Arabidopsis thaliana PECT1, Ethanolamine-phosphate cytidylyltransferase [Q9ZVI9]

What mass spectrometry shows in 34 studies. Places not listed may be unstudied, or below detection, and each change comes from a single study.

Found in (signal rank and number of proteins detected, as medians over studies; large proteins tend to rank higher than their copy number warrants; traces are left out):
- mature pollen | #600 of 3700 (1 study)
- seed | #1400 of 7800 (1 study)
- cell suspension culture | #1400 of 4800 (1 study)
- cultured cells | #1300 of 3500 (3 studies, 1100 to 1800)
- root | #2200 of 6600 (5 studies, 300 to 2600)
- shoot | #1800 of 4400 (5 studies, 840 to 3100)
- seedling | #2100 of 4900 (9 studies, middle half 2000 to 2800)
- dry seed | #1700 of 2800 (1 study)
- leaf | #2000 of 3700 (3 studies, 1800 to 2900)
- whole plant | #3800 of 6300 (3 studies, 2100 to 6200)

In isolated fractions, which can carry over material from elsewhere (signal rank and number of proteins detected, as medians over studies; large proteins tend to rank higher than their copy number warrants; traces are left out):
- root, plasma membrane | #450 of 4800 (1 study)
- seed, polysomes | #570 of 5300 (1 study)
- inflorescence, nuclei-enriched extract | #790 of 3200 (1 study)
- chloroplasts | #1000 of 3700 (1 study)
- seed, monosomes | #1500 of 6300 (1 study)

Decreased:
- Arabidopsis thaliana plants | carbon starvation vs control with carbon, in atg5 knockout | 2x (n=4)

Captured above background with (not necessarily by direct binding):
- pull-downs from leaves of four-week-old Arabidopsis thaliana plants 24 h after spraying with 0.5 mM salicylic acid | M1-linked tetraubiquitin pull-down vs monoubiquitin | quantified only in M1 chains (n=3)
- mRACE affinity purifications from seedlings of Arabidopsis thaliana | mRACE pull-down of MTF-labelled mitochondria vs wild-type negative control, seedlings | 2.2x (n=4)
- anti-GFP pull-downs from three-week-old Arabidopsis thaliana plants | SWP73B-YFP pull-down vs YFP-only control | 2.1x (n=6)
- anti-GFP pull-downs from three-week-old Arabidopsis thaliana plants | SWI3D-YFP pull-down vs YFP-only control | 3.3x (n=3)

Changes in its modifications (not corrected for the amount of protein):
- S199 phosphorylation (Q9ZVI9): Arabidopsis thaliana suspension cell cultures | phosphate vs phosphate-starved | quantified only in phosphate (n=4)
- S203 phosphorylation (Q9ZVI9): Arabidopsis thaliana suspension cell cultures | phosphate vs phosphate-starved | quantified only in phosphate (n=4)
- S205 phosphorylation (Q9ZVI9): Arabidopsis thaliana suspension cell cultures | phosphate vs phosphite | 6.2x higher (n=3)
- S206 phosphorylation (Q9ZVI9): Arabidopsis thaliana suspension cell cultures | phosphate vs phosphate-starved | 9.7x higher (n=4)
- T201 phosphorylation (Q9ZVI9): Arabidopsis thaliana suspension cell cultures | phosphate vs phosphate-starved | quantified only in phosphate (n=4)